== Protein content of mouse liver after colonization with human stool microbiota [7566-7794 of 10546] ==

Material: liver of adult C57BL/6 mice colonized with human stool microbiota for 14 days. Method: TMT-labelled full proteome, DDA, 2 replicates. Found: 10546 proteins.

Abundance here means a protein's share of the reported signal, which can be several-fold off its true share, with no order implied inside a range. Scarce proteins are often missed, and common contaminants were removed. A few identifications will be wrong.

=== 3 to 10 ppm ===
- Abhd18 (Protein ABHD18)
- Aldh1a2 (Retinal dehydrogenase 2)
- Alox15 (Polyunsaturated fatty acid lipoxygenase ALOX15)
- Ap1ar (AP1AR)
- Arb2a (Cotranscriptional regulator ARB2A)
- Arid4b (AT-rich interactive domain-containing protein 4B)
- Arid5b (AT-rich interactive domain-containing protein 5B)
- Atf7ip (Activating transcription factor 7-interacting protein 1)
- Atp6v0d2 (V-type proton ATPase subunit d 2)
- Bak1 (Bcl-2 homologous antagonist/killer)
- Bbs1 (BBSome complex member BBS1)
- Bbs7 (BBSome complex member BBS7)
- BC034090 (cDNA sequence BC034090)
- Blnk (B-cell linker protein)
- Brd1 (Bromodomain-containing protein 1)
- Brf1 (Transcription factor IIIB 90 kDa subunit)
- Brinp2 (BMP/retinoic acid-inducible neural-specific protein 2)
- Btnl9 (Butyrophilin-like protein 9)
- Bud23 (18S rRNA (guanine-N(7))-methyltransferase)
- Camta2 (Calmodulin-binding transcription activator 2)
- Cbfb (Core-binding factor subunit beta)
- Ccdc134 (Coiled-coil domain-containing protein 134)
- Cd163 (Scavenger receptor cysteine-rich type 1 protein M130)
- Cdan1 (Codanin-1)
- Cdc42ep2 (Cdc42 effector protein 2)
- Cdcp1 (CUB domain-containing protein 1)
- Cdk5rap1 (Mitochondrial tRNA methylthiotransferase CDK5RAP1)
- Cebpzos (Protein CEBPZOS)
- Ces2b (Carboxylic ester hydrolase)
- Cfp (Properdin)
- Chchd4 (Mitochondrial intermembrane space import and assembly protein 40)
- Chchd5 (Coiled-coil-helix-coiled-coil-helix domain-containing protein 5)
- Cirbp (Cold-inducible RNA-binding protein)
- Clcnka (Chloride channel protein ClC-Ka)
- Cldn5 (Claudin-5)
- Coa8 (Cytochrome c oxidase assembly factor 8)
- Col5a1 (Collagen alpha-1(V) chain)
- Cul9 (Cullin-9)
- Ddx59 (Probable ATP-dependent RNA helicase DDX59)
- Diras1 (GTP-binding protein Di-Ras1)
- Dlc1 (Rho GTPase-activating protein 7)
- Dync2li1 (Cytoplasmic dynein 2 light intermediate chain 1)
- Emc9 (ER membrane protein complex subunit 9)
- Ep300 (Histone acetyltransferase p300)
- Erbb2 (Receptor tyrosine-protein kinase erbB-2)
- Esrrg (Estrogen-related receptor gamma)
- Exosc9 (Exosome complex component RRP45)
- Fam169b (Protein FAM169B)
- Fbxl17 (F-box/LRR-repeat protein 17)
- Fem1aa (Protein fem-1 homolog A-A)
- Fgf13 (Fibroblast growth factor 13)
- Fkbp10 (Peptidyl-prolyl cis-trans isomerase FKBP10)
- Flrt2 (Leucine-rich repeat transmembrane protein FLRT2)
- Flrt3 (Leucine-rich repeat transmembrane protein FLRT3)
- Flywch1 (FLYWCH-type zinc finger-containing protein 1)
- Fxn (Frataxin, mitochondrial)
- Gabpb2 (GA-binding protein subunit beta-2)
- Gabra4 (Gamma-aminobutyric acid receptor subunit alpha-4)
- Gp5 (Platelet glycoprotein V)
- Gpc6 (Glypican-6)
- Grcc10 (Protein C10)
- Grik5 (Glutamate receptor ionotropic, kainate 5)
- Gse1 (Genetic suppressor element 1)
- Gxylt1 (Glucoside xylosyltransferase 1)
- H2-Q8 (H-2 class I histocompatibility antigen, Q8 alpha chain)
- Hikeshi (Protein Hikeshi)
- Hmbox1 (Homeobox-containing protein 1)
- Hps3 (BLOC-2 complex member HPS3)
- Hs2st1 (Heparan sulfate 2-O-sulfotransferase 1)
- Ift22 (Intraflagellar transport protein 22 homolog)
- Ift25 (Intraflagellar transport protein 25 homolog)
- Igf2bp2 (Insulin-like growth factor 2 mRNA-binding protein 2)
- Igkv17-127 (Immunoglobulin kappa variable 17-127)
- Igkv5-39 (Immunoglobulin kappa variable 5-39)
- Igsf1 (Immunoglobulin superfamily member 1)
- Ipmk (Inositol polyphosphate multikinase)
- Irag1 (Inositol 1,4,5-triphosphate receptor associated 1)
- Isg20l2 (Interferon-stimulated 20 kDa exonuclease-like 2)
- Itgb4 (Integrin beta-4)
- Jpt1 (Jupiter microtubule associated homolog 1)
- Kbtbd2 (Kelch repeat and BTB domain-containing protein 2)
- Kcnab1 (Voltage-gated potassium channel subunit beta-1)
- Kcnb2 (Potassium voltage-gated channel subfamily B member 2)
- Kctd17 (Potassium channel tetramerisation domain-containing 17)
- Kctd9 (BTB/POZ domain-containing protein KCTD9)
- Kdm1b (Lysine-specific histone demethylase 1B)
- Klhl25 (Kelch-like protein 25)
- Lnx2 (Ligand of Numb protein X 2)
- Lrp6 (Low-density lipoprotein receptor-related protein 6)
- Lrrc19 (Leucine-rich repeat-containing protein 19)
- Lrrc28 (Leucine-rich repeat-containing protein 28)
- Lrrtm1 (Leucine-rich repeat transmembrane neuronal protein 1)
- Lzts2 (Leucine zipper putative tumor suppressor 2)
- Maged2 (MAGE family member D2)
- Magee1 (Melanoma-associated antigen E1)
- Mapk7 (Mitogen-activated protein kinase 7)
- Matn2 (Matrilin-2)
- Mau2 (MAU2 chromatid cohesion factor homolog)
- Mbtd1 (MBT domain-containing protein 1)
- Mbtps1 (Membrane-bound transcription factor site-1 protease)
- Med7 (Mediator of RNA polymerase II transcription subunit 7)
- Mfge8 (Lactadherin)
- Mmrn1 (Multimerin-1)
- Mmtag2 (Multiple myeloma tumor-associated protein 2 homolog)
- Mnt (Max-binding protein MNT)
- Mogat2 (2-acylglycerol O-acyltransferase 2)
- Mrm2 (rRNA methyltransferase 2, mitochondrial)
- Mrm3 (rRNA methyltransferase 3, mitochondrial)
- Mtg2 (Mitochondrial ribosome-associated GTPase 2)
- Mtrr (Methionine synthase reductase)
- Myl4 (Myosin light chain 4)
- N4bp2l1 (NEDD4-binding protein 2-like 1)
- N4bp2l2 (NEDD4-binding protein 2-like 2)
- N4bp3 (NEDD4-binding protein 3)
- Nav3 (Neuron navigator 3)
- Nde1 (Nuclear distribution protein nudE homolog 1)
- Neto2 (Neuropilin and tolloid-like protein 2)
- Nfyb (Nuclear transcription factor Y subunit beta)
- Nle1 (Notchless protein homolog 1)
- Nopchap1 (NOP protein chaperone 1)
- Nphp3 (Nephrocystin-3)
- Nphs1 (Nephrin)
- Nphs2 (Podocin)
- Nrsn1 (Neurensin-1)
- Nt5dc2 (5'-nucleotidase domain-containing 2)
- Oaf (Out at first protein homolog)
- Obi1 (ORC ubiquitin ligase 1)
- Ogfod3 (2-oxoglutarate and iron-dependent oxygenase domain-containing protein 3)
- Opalin (Opalin)
- Ormdl1 (ORM1-like protein 1)
- Osbpl5 (Oxysterol-binding protein-related protein 5)
- Otub2 (Ubiquitin thioesterase OTUB2)
- P06344 (H-2 class II histocompatibility antigen, A-U beta chain)
- P3h1 (Prolyl 3-hydroxylase 1)
- P3h2 (Prolyl 3-hydroxylase 2)
- Pagr1a (PAXIP1-associated glutamate-rich protein 1A)
- Panx2 (Pannexin-2)
- Per1 (Period circadian protein homolog 1)
- Pgcka1 (PDCD10 and GCKIII kinases-associated protein 1)
- Phactr3 (Phosphatase and actin regulator 3)
- Phf20l1 (PHD finger protein 20-like protein 1)
- Phlpp2 (PH domain leucine-rich repeat-containing protein phosphatase 2)
- Plaat3 (Phospholipase A and acyltransferase 3)
- Plekhb2 (Pleckstrin homology domain-containing family B member 2)
- Pole3 (DNA polymerase epsilon subunit 3)
- Polr1d (DNA-directed RNA polymerases I and III subunit RPAC2)
- Polr2i (DNA-directed RNA polymerase II subunit RPB9)
- Ppara (Peroxisome proliferator-activated receptor alpha)
- Prag1 (Inactive tyrosine-protein kinase PRAG1)
- Prdm10 (PR domain zinc finger protein 10)
- Prkab2 (5'-AMP-activated protein kinase subunit beta-2)
- Prkg2 (cGMP-dependent protein kinase 2)
- Ptpdc1 (Protein tyrosine phosphatase domain-containing protein 1)
- Q8BGC1 (UPF0489 protein C5orf22 homolog)
- Q9D7E4 (UPF0449 protein C19orf25 homolog)
- R3hdm1 (R3H domain-containing 1)
- Rab9b (Ras-related protein Rab-9B)
- Rc3h2 (Roquin-2)
- Rere (Arginine-glutamic acid dipeptide repeats protein)
- Retreg3 (Reticulophagy regulator 3)
- Rfx3 (Transcription factor RFX3)
- Rin2 (Ras and Rab interactor 2)
- Rnasel (2-5A-dependent ribonuclease)
- Rnf185 (E3 ubiquitin-protein ligase RNF185)
- rp9 (Retinitis pigmentosa 9 protein homolog)
- Rrm2b (Ribonucleoside-diphosphate reductase subunit M2 B)
- Rrp8 (Ribosomal RNA-processing protein 8)
- Rundc1 (RUN domain-containing protein 1)
- Rusc2 (AP-4 complex accessory subunit RUSC2)
- Scgb1a1 (Uteroglobin)
- Serpini1 (Neuroserpin)
- Sh3bp5l (SH3 domain-binding protein 5-like)
- Shd (SH2 domain-containing adapter protein D)
- Shroom4 (Protein Shroom4)
- Sirt4 (NAD-dependent protein lipoamidase sirtuin-4, mitochondrial)
- Sirt6 (NAD-dependent protein deacylase sirtuin-6)
- Slc16a4 (Monocarboxylate transporter 5)
- Slc6a7 (Sodium-dependent proline transporter)
- Slc9a8 (Sodium/hydrogen exchanger 8)
- Smn1 (Survival motor neuron protein)
- Snx21 (Sorting nexin-21)
- Srek1ip1 (Protein SREK1IP1)
- Stox2 (Storkhead-box protein 2)
- Surf2 (Surfeit locus protein 2)
- Svop (Synaptic vesicle 2-related protein)
- Sytl2 (Synaptotagmin-like protein 2)
- Tab2 (TGF-beta-activated kinase 1 and MAP3K7-binding protein 2)
- Taf10 (Transcription initiation factor TFIID subunit 10)
- Taf12 (Transcription initiation factor TFIID subunit 12)
- Taf9b (Transcription initiation factor TFIID subunit 9B)
- Tasor2 (Protein TASOR 2)
- Tcf4 (Transcription factor 4)
- Tesc (Calcineurin B homologous protein 3)
- Tfe3 (Transcription factor E3)
- Tm6sf2 (Transmembrane 6 superfamily member 2)
- Tmed8 (Protein TMED8)
- Tmem230 (Transmembrane protein 230)
- Tmem243 (Transmembrane protein 243, mitochondrial)
- Tmem30b (Cell cycle control protein 50B)
- Tmem47 (Transmembrane protein 47)
- Tmem59 (Transmembrane protein 59)
- Tnfaip8l1 (Tumor necrosis factor alpha-induced protein 8-like protein 1)
- Togaram1 (TOG array regulator of axonemal microtubules protein 1)
- Tor1b (Torsin-1B)
- Trhde (Thyrotropin-releasing hormone-degrading ectoenzyme)
- Trpc4ap (Short transient receptor potential channel 4-associated protein)
- Trub2 (Pseudouridylate synthase TRUB2, mitochondrial)
- Tspan8 (Tetraspanin-8)
- Ube2j2 (Ubiquitin-conjugating enzyme E2 J2)
- Ubl3 (Ubiquitin-like protein 3)
- Ubr7 (Putative E3 ubiquitin-protein ligase UBR7)
- Uggt2 (UDP-glucose glycoprotein glucosyltransferase 2)
- Unkl (Putative E3 ubiquitin-protein ligase UNKL)
- Uqcc5 (Ubiquinol-cytochrome c reductase complex assembly factor 5)
- Usp30 (Ubiquitin carboxyl-terminal hydrolase 30)
- Uxt (Protein UXT)
- Vkorc1l1 (Vitamin K epoxide reductase complex subunit 1-like protein 1)
- Vstm2b (V-set and transmembrane domain-containing protein 2B)
- Xkr4 (XK-related protein 4)
- Yif1b (Protein YIF1B)
- Yipf3 (Protein YIPF3)
- Zbtb14 (Zinc finger and BTB domain-containing protein 14)
- Zbtb18 (Zinc finger and BTB domain-containing protein 18)
- Zc3h12c (Probable ribonuclease ZC3H12C)
- Zcchc17 (Zinc finger CCHC domain-containing protein 17)
- Zfc3h1 (Zinc finger, C3H1-type-containing)
- Znf143 (Zinc finger protein 143)
- Znf503 (Zinc finger protein 503)
- Zrsr2-ps1 (U2 small nuclear ribonucleoprotein auxiliary factor 35 kDa subunit-related protein 2-like)